Metabolites and lipids detected in human kidney cancer cell lines

Untreated human cancer cell lines derived from kidney tumours, mostly renal cell carcinoma, were grown in culture and extracted for LC-MS profiling of polar metabolites and lipids. Each line is a separate tumour-derived line, so the group spans several kidney cancer subtypes and genetic backgrounds.

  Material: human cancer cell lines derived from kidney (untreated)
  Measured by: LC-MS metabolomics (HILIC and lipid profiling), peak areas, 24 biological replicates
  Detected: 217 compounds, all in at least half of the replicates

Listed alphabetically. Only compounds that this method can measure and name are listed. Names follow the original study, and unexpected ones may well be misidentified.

  1-Methylnicotinamide
  2'-Deoxyadenosine
  2'-Deoxycytidine
  2-Aminoadipic acid
  2-Hydroxybutyric acid
  2-Hydroxyglutaric acid
  2-Oxoglutaric acid
  3-Methyladipic acid or Pimelic acid
  3-Phosphoglyceric acid
  4-Pyridoxic acid
  5-Hydroxyindoleacetic acid
  6-Phosphogluconic acid
  Acetylcholine
  Acetylglycine
  Aconitic acid
  Adenine
  Adenosine
  Adipic acid
  Alanine
  Allantoin
  AMP
  Anserine
  Anthranilic acid
  Arginine
  Asparagine
  Aspartic acid
  beta-Alanine
  Betaine
  Butyrylcarnitine or Isobutyrylcarnitine
  cAMP
  CAR 12:0
  CAR 14:0
  CAR 16:0
  CAR 18:0
  CAR 18:1
  CAR 20:4
  CAR 2:0
  CAR 3:0
  CAR 3:0;DC
  CAR 6:0
  Carnitine
  Carnosine
  CE 14:0
  CE 16:0
  CE 16:1
  CE 18:0
  CE 18:1
  CE 18:2
  CE 18:3
  CE 20:3
  CE 20:4
  CE 20:5
  CE 22:6
  Choline
  Citric acid
  Citrulline
  CMP
  Creatine
  Creatinine
  Cystathionine
  Cytidine
  dCMP
  DG 34:1
  DG 34:2
  DG 36:1
  DG 36:2
  Dihydroxyacetone phosphate or Glyceraldehyde 3-phosphate
  Dimethylglycine
  Erythrose 4-phosphate
  Fumaric acid or Maleic acid or 2-Oxoisovaleric acid
  GABA
  Gamma-butyrobetaine
  Glucuronic acid
  Glutamic acid
  Glutamine
  Glutathione
  Glutathione disulfide
  Glycerol 3-phosphate
  Glycerophosphocholine
  Glycine
  Glycodeoxycholic acid or Glycochenodeoxycholic acid
  GMP
  Guanosine
  Heptanoylcarnitine
  Hexose
  Hexose phosphate
  Hippuric acid
  Histidine
  Homocysteine
  Hydroxyproline
  Hypoxanthine
  Inosine
  Inositol
  Isocitric acid
  Isoleucine
  Kynurenic acid
  Kynurenine
  Lactic acid
  Leucine
  LPC 14:0
  LPC 16:0
  LPC 16:1
  LPC 18:0
  LPC 18:1
  LPC 18:2
  LPC 20:3
  LPC 20:4
  LPC 22:6
  LPE 16:0
  LPE 18:0
  LPE 18:1
  LPE 20:4
  LPE 22:6
  Lysine
  Malic acid
  Malondialdehyde
  Methionine
  Methionine sulfoxide
  N-Carbamoyl-beta-alanine
  NAD+
  NADP+
  Nicotinamide
  NMMA
  Ornithine
  Oxalic acid
  Pantothenic acid
  PC 32:0
  PC 32:1
  PC 32:2
  PC 34:1
  PC 34:2
  PC 34:3
  PC 34:4
  PC 36:1
  PC 36:2
  PC 36:3
  PC 36:4
  PC 38:2
  PC 38:4
  PC 38:5
  PC 38:6
  PC 40:6
  Phenylalanine
  Phosphocreatine
  Phosphoenolpyruvic acid
  Proline
  Putrescine
  Pyroglutamic acid
  Ribose 5-phosphate or Ribulose 5-phosphate
  S-Adenosylhomocysteine
  Sarcosine
  Serine
  Serotonin
  SM 34:1;O2
  SM 34:2;O2
  SM 40:1;O2
  SM with a 14:0 acyl chain
  SM with a 18:0 acyl chain
  SM with a 18:1 acyl chain
  SM with a 18:2 acyl chain
  SM with a 22:1 acyl chain
  SM with a 24:0 acyl chain
  SM with a 24:1 acyl chain
  Sorbitol
  Succinic acid or Methylmalonic acid
  Symmetric dimethylarginine or Asymmetric dimethylarginine
  Taurine
  Taurocholic acid
  Taurodeoxycholic acid or Taurochenodeoxycholic acid
  TG 46:0
  TG 46:1
  TG 46:2
  TG 48:0
  TG 48:1
  TG 48:2
  TG 48:3
  TG 50:0
  TG 50:1
  TG 50:2
  TG 50:3
  TG 52:1
  TG 52:2
  TG 52:3
  TG 52:4
  TG 52:5
  TG 54:1
  TG 54:2
  TG 54:3
  TG 54:4
  TG 54:5
  TG 54:6
  TG 54:7
  TG 56:2
  TG 56:3
  TG 56:4
  TG 56:5
  TG 56:6
  TG 56:7
  TG 56:8
  TG 58:6
  TG 58:7
  TG 58:8
  Thiamine
  Threonine
  Thymidine
  Thymine
  Tryptophan
  Tyrosine
  UDP-galactose or UDP-glucose
  UMP
  Uracil
  Uric acid
  Uridine
  Valerylcarnitine or Isovalerylcarnitine or 2-Methylbutyroylcarnitine
  Valine
  Xanthine
  Xanthosine

The panel covers central carbon metabolism, amino acids, nucleotides, acylcarnitines and a broad set of phosphatidylcholines, sphingomyelins, cholesteryl esters and triglycerides. Bile acids are not made by kidney cells and probably come from the serum in the culture medium.